Title: UL33 (G-protein coupled receptor homolog UL33), Human cytomegalovirus

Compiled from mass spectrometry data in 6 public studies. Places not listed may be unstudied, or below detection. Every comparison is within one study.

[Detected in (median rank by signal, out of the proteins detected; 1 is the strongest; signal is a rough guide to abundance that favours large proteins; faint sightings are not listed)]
HFFF2 cells (Homo sapiens with Human betaherpesvirus 5): no. 3700 of 6800 (1 study)
HFFF-TERT fibroblasts (Homo sapiens with Human betaherpesvirus 5): no. 4700 of 7800 (1 study)

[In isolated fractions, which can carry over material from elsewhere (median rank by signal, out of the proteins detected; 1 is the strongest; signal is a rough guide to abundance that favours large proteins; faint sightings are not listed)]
fibroblasts, virions (human cytomegalovirus with Homo sapiens): no. 62 of 400 (1 study)
virions (Human betaherpesvirus 5 with Homo sapiens): no. 160 of 2300 (2 studies, 130 to 200)
HF-TERT fibroblasts, cell surface (Homo sapiens with human cytomegalovirus): no. 190 of 1700 (1 study)

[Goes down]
cell surface of human HF-TERT fibroblasts infected with HCMV for 72 h | HCMV lacking UL148 vs wild-type HCMV | 3.9x (n=2)
cell surface of human HF-TERT fibroblasts infected with HCMV for 72 h | HCMV lacking UL148 and UL148D vs wild-type HCMV | 3.5x (n=2)